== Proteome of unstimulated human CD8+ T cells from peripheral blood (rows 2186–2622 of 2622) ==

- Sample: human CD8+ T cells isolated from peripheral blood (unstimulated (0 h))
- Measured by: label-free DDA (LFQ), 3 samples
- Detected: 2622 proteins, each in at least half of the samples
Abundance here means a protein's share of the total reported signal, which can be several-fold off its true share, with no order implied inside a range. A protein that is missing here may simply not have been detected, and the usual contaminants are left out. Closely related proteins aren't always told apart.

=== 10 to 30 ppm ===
ABCB7 [O75027]; AKAP8L [Q9ULX6]; ALG5 [Q9Y673]; APOBEC3F [Q8IUX4]; ATE1 [O95260]; B3GAT3 [O94766]; BAG2 [O95816]; BCL2L13 [Q9BXK5]; BLOC1S1 [P78537]; CASP8 [Q14790].
CCDC86 [Q9H6F5]; CD2BP2 [O95400]; CIAO2B [Q9Y3D0]; CLUH [O75153]; CNOT9 [Q92600]; CPSF2 [Q9P2I0]; CPT2 [P23786]; CSTF2 [P33240]; CUL4B [Q13620]; DDX27 [Q96GQ7].
DIDO1 [Q9BTC0]; ELAC2 [Q9BQ52]; EMC2 [Q15006]; ENY2 [Q9NPA8]; ERCC3 [P19447]; FKBP8 [Q14318]; GBE1 [Q04446]; GEMIN4 [P57678]; GEMIN5 [Q8TEQ6]; GMFB [P60983].
GOLGA2 [Q08379]; GPD1L [Q8N335]; GSDMD [P57764]; GSK3A [P49840]; HDGFL3 [Q9Y3E1]; INTS3 [Q68E01]; ISY1 [Q9ULR0]; KDM6B [O15054]; KLC1 [Q07866]; LACTB [P83111].
LEO1 [Q8WVC0]; MAPK13 [O15264]; MCM5 [P33992]; MICAL1 [Q8TDZ2]; MOCS3 [O95396]; MRPL1 [Q9BYD6]; MRPS18B [Q9Y676]; MRPS35 [P82673]; MSI2 [Q96DH6]; MTX1 [Q13505].
NCBP3 [Q53F19]; NIPBL [Q6KC79]; NMT2 [O60551]; NOL7 [Q9UMY1]; NOP9 [Q86U38]; NUCB1 [Q02818]; NXF1 [Q9UBU9]; OGT [O15294]; PABPC4 [Q13310]; PARVG [Q9HBI0].
PDCL3 [Q9H2J4]; PDK3 [Q15120]; PDLIM5 [Q96HC4]; PEA15 [Q15121]; PIH1D1 [Q9NWS0]; POGZ [Q7Z3K3]; PPAN [Q9NQ55]; PPME1 [Q9Y570]; PREX1 [Q8TCU6]; PYHIN1 [Q6K0P9].
RAB4B/RAB4A [P61018]; RBM26 [Q5T8P6]; RDH14 [Q9HBH5]; RIN3 [Q8TB24]; RPRD2 [Q5VT52]; RRP1 [P56182]; RSBN1 [Q5VWQ0]; SCYL1 [Q96KG9]; SDF2L1 [Q9HCN8]; SEC63 [Q9UGP8].
SERPINB8 [P50452]; SH2D2A [Q9NP31]; SLC4A1AP [Q9BWU0]; SMN1 [Q16637]; SNAPIN [O95295]; SPAG9 [O60271]; SPOUT1 [Q5T280]; STAG2 [Q8N3U4]; SUPV3L1 [Q8IYB8]; TCAF2 [A6NFQ2].
TMED4 [Q7Z7H5]; TUBB4A [P04350]; TXN2 [Q99757]; TYMP [P19971]; UBQLN4 [Q9NRR5]; WDR91 [A4D1P6]; ZW10 [O43264].

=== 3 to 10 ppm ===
ABT1 [Q9ULW3]; ACAD9 [Q9H845]; ACAP2 [Q15057]; ACOT7 [O00154]; ADAM10 [O14672]; ADI1 [Q9BV57]; AGAP2 [Q99490]; AHCYL1 [O43865]; AP1S2 [P56377]; AP3M1 [Q9Y2T2].
AP3S1 [Q92572]; APOBEC3C [Q9NRW3]; ARHGEF7 [Q14155]; ARIH2 [O95376]; ARL1 [P40616]; ARL2BP [Q9Y2Y0]; ARPC1A [Q92747]; ASCC3 [Q8N3C0]; ASMTL [O95671]; ATP6V1F [Q16864].
BABAM1 [Q9NWV8]; BCL10 [O95999]; BCL9L [Q86UU0]; BPI [P17213]; BRD2 [P25440]; BRD3 [Q15059]; BRI3BP [Q8WY22]; BRK1 [Q8WUW1]; BTAF1 [O14981]; BZW2 [Q9Y6E2].
CALU [O43852]; CARMIL2 [Q6F5E8]; CCDC25 [Q86WR0]; CCDC59 [Q9P031]; CCDC9 [Q9Y3X0]; CDC73 [Q6P1J9]; CEBPZ [Q03701]; CEP41 [Q9BYV8]; CHAMP1 [Q96JM3]; CHCHD4 [Q8N4Q1].
CKAP4 [Q07065]; CLIP1 [P30622]; CLPB [Q9H078]; CLPTM1 [O96005]; CNOT11 [Q9UKZ1]; COA4 [Q9NYJ1]; COA6 [Q5JTJ3]; COPG2 [Q9UBF2]; COPS7A [Q9UBW8]; COPS7B [Q9H9Q2].
CRNKL1 [Q9BZJ0]; CRYL1 [Q9Y2S2]; CTDP1 [Q9Y5B0]; CTPS1 [P17812]; CTSB [P07858]; CUSTOS [Q96C57]; CWC22 [Q9HCG8]; CWC27 [Q6UX04]; CYBA [P13498]; CYLD [Q9NQC7].
CYTIP [O60759]; DBR1 [Q9UK59]; DCAF13 [Q9NV06]; DCTPP1 [Q9H773]; DDAH2 [O95865]; DDX20 [Q9UHI6]; DDX41 [Q9UJV9]; DDX49 [Q9Y6V7]; DDX51 [Q8N8A6]; DDX56 [Q9NY93].
DENND1C [Q8IV53]; DERPC [P0CG12]; DHX36 [Q9H2U1]; DHX38 [Q92620]; DNAJA3 [Q96EY1]; DNAJC11 [Q9NVH1]; DNAJC19 [Q96DA6]; DPF2 [Q92785]; DPYD [Q12882]; DYNC1LI2 [O43237].
EED [O75530]; EHBP1L1 [Q8N3D4]; EIF2B1 [Q14232]; EIF2B5 [Q13144]; EIF4E [P06730]; ENGASE [Q8NFI3]; ERLIN2/ERLIN1 [O94905]; ERP44 [Q9BS26]; ETS1 [P14921]; EXOC4 [Q96A65].
EXOSC4 [Q9NPD3]; FAS [P25445]; FDXR [P22570]; FNBP4 [Q8N3X1]; FRYL [O94915]; FUNDC2 [Q9BWH2]; GADD45GIP1 [Q8TAE8]; GAK [O14976]; GALT [P07902]; GCLC [P48506].
GIGYF2 [Q6Y7W6]; GIT2 [Q14161]; GMDS [O60547]; GOLGB1 [Q14789]; GOSR1 [O95249]; GPD2 [P43304]; GPRIN3 [Q6ZVF9]; HDLBP [Q00341]; HEATR1 [Q9H583]; HEXIM1 [O94992].
HGFAC [Q04756]; HGH1 [Q9BTY7]; HK2 [P52789]; HLA-DRA [P01903]; HMCES [Q96FZ2]; HPF1 [Q9NWY4]; HSD17B11 [Q8NBQ5]; IFT25 [Q9Y547]; IGF2R [P11717]; ILK [Q13418].
INTS7 [Q9NVH2]; IPO11 [Q9UI26]; ISYNA1 [Q9NPH2]; ITPKB [P27987]; KDM1A [O60341]; KRI1 [Q8N9T8]; LARP7 [Q4G0J3]; LEF1 [Q9UJU2]; LEMD2 [Q8NC56]; LENG1 [Q96BZ8].
LPP [Q93052]; LRRC40 [Q9H9A6]; LUC7L [Q9NQ29]; LUZP1 [Q86V48]; MAD1L1 [Q9Y6D9]; MAGED2 [Q9UNF1]; MAGT1 [Q9H0U3]; MAP2K6 [P52564]; MCCC1 [Q96RQ3]; MDP1 [Q86V88].
MED15 [Q96RN5]; MEPCE [Q7L2J0]; METTL16 [Q86W50]; MLYCD [O95822]; MPG [P29372]; MRPL11 [Q9Y3B7]; MRPL2 [Q5T653]; MRPL39 [Q9NYK5]; MRPL41 [Q8IXM3]; MRPL46 [Q9H2W6].
MRPS14 [O60783]; MRPS26 [Q9BYN8]; MRPS27 [Q92552]; MRPS31 [Q92665]; MRRF [Q96E11]; MSH6 [P52701]; MYCBP2 [O75592]; NAPG [Q99747]; NAPRT [Q6XQN6]; NDC1 [Q9BTX1].
NDEL1/NDE1 [Q9GZM8]; NDRG3 [Q9UGV2]; NDUFAF4 [Q9P032]; NEDD1 [Q8NHV4]; NGDN [Q8NEJ9]; NIP7 [Q9Y221]; NKAP/NKAPL [Q8N5F7]; NLE1 [Q9NVX2]; NOC2L [Q9Y3T9]; NOC3L [Q8WTT2].
NOL11 [Q9H8H0]; NPLOC4 [Q8TAT6]; NR3C1 [P04150]; NRDC [O43847]; NT5C2 [P49902]; NUDT1 [P36639]; NUDT16L1/NUDT16 [Q9BRJ7]; NUP37 [Q8NFH4]; NUP43 [Q8NFH3]; OTUD6B [Q8N6M0].
OXSM [Q9NWU1]; PACSIN2 [Q9UNF0]; PANK2 [Q9BZ23]; PARN [O95453]; PCM1 [Q15154]; PDP1 [Q9P0J1]; PECAM1 [P16284]; PGAP1 [Q75T13]; PGRMC1 [O00264]; PHC3 [Q8NDX5].
PHF23 [Q9BUL5]; PINX1 [Q96BK5]; PLCB2 [Q00722]; PLEKHF1 [Q96S99]; PMM2 [O15305]; PMVK [Q15126]; PNO1 [Q9NRX1]; POLR2G [P62487]; POM121C/POM121/POM121B [A8CG34]; PPP1R12C [Q9BZL4].
PPP3CC [P48454]; PPP3R1 [P63098]; PPP4R2 [Q9NY27]; PPP6R3 [Q5H9R7]; PRCC [Q92733]; PSMB6 [P28072]; PTCD3 [Q96EY7]; PTPN23 [Q9H3S7]; PURB [Q96QR8]; QNG1 [Q5T6V5].
RAB35 [Q15286]; RAB3GAP2 [Q9H2M9]; RABEP2 [Q9H5N1]; RAD18 [Q9NS91]; RBCK1 [Q9BYM8]; RBM34 [P42696]; RBX1 [P62877]; RCL1 [Q9Y2P8]; RDH13 [Q8NBN7]; REXO2 [Q9Y3B8].
RFC2 [P35250]; RFC3 [P40938]; RGS19 [P49795]; RGS3 [P49796]; RHOT2 [Q8IXI1]; RMDN1 [Q96DB5]; RPF2 [Q9H7B2]; RPS6KA4 [O75676]; RRAGA/RRAGB [Q7L523]; RRAGC/RRAGD [Q9HB90].
RRAS2 [P62070]; RRP15 [Q9Y3B9]; RRP8 [O43159]; RTF1 [Q92541]; RUFY1 [Q96T51]; SBNO1 [A3KN83]; SCAF11 [Q99590]; SENP3 [Q9H4L4]; SETD1A [O15047]; SH2D3C [Q8N5H7].
SKIC2 [Q15477]; SKIC3 [Q6PGP7]; SLC2A3/SLC2A14 [P11169]; SLC44A2 [Q8IWA5]; SMARCD1 [Q96GM5]; SNAP29 [O95721]; SNX18 [Q96RF0]; SNX9 [Q9Y5X1]; SOAT1 [P35610]; SPEN [Q96T58].
SPRYD4 [Q8WW59]; SQSTM1 [Q13501]; STAMBP [O95630]; STK39 [Q9UEW8]; SVIP [Q8NHG7]; SYNGR2 [O43760]; TATDN1 [Q6P1N9]; TBC1D10B [Q4KMP7]; TBCD [Q9BTW9]; TFCP2 [Q12800].
THEMIS2 [Q5TEJ8]; THOC5 [Q13769]; TMEM263 [Q8WUH6]; TNPO2 [O14787]; TOE1 [Q96GM8]; TRAM1 [Q15629]; TRAPPC4 [Q9Y296]; TRIM21 [P19474]; TRMT1 [Q9NXH9]; TRMT1L [Q7Z2T5].
TRPV2 [Q9Y5S1]; TSFM [P43897]; TTC4 [O95801]; TXLNG [Q9NUQ3]; UBA7 [P41226]; UBE2O [Q9C0C9]; UBE2V2 [Q15819]; UBR7 [Q8N806]; UBXN7 [O94888]; UPP1 [Q16831].
UTP20 [O75691]; UTP3 [Q9NQZ2]; VAC14 [Q08AM6]; VPS37B [Q9H9H4]; WASH6P/WASH3P/WASH2P [Q9NQA3]; WDR33 [Q9C0J8]; WDR75 [Q8IWA0]; WDR81 [Q562E7]; XPO4 [Q9C0E2]; XPO5 [Q9HAV4].
XPOT [O43592]; YBX3 [P16989]; YKT6 [O15498]; YTHDF3 [Q7Z739]; ZC3H14 [Q6PJT7]; ZFP91 [Q96JP5]; ZGPAT [Q8N5A5]; ZMPSTE24 [O75844]; ZNF326 [Q5BKZ1]; ZNF512B [Q96KM6].
ZNF598 [Q86UK7].

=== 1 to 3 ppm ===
AGPS [O00116]; ATXN2 [Q99700]; CD28 [P10747]; CDK12 [Q9NYV4]; CIZ1 [Q9ULV3]; CREBBP [Q92793]; DNAJC21 [Q5F1R6]; EFL1 [Q7Z2Z2]; EXOSC9 [Q06265]; FAM3C [Q92520]; GBP4 [Q96PP9]; ITPR1 [Q14643].
ITPR3 [Q14573]; LAMTOR2 [Q9Y2Q5]; LIG1 [P18858]; LIMD1 [Q9UGP4]; MARCKS [P29966]; MIA2 [Q96PC5]; MINK1 [Q8N4C8]; MRPS7 [Q9Y2R9]; PCF11 [O94913]; PDK1 [Q15118]; POLD1 [P28340]; PPIG [Q13427].
PRAG1 [Q86YV5]; RABGAP1 [Q9Y3P9]; RIOX1 [Q9H6W3]; RPP30 [P78346]; RUNX1 [Q01196]; SLC16A3 [O15427]; SNIP1 [Q8TAD8]; STUB1 [Q9UNE7]; TEX264 [Q9Y6I9]; TRIM56 [Q9BRZ2]; USP8 [P40818]; YME1L1 [Q96TA2].
YPEL5 [P62699]; ZNF638 [Q14966].

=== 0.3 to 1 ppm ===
PIK3CB [P42338].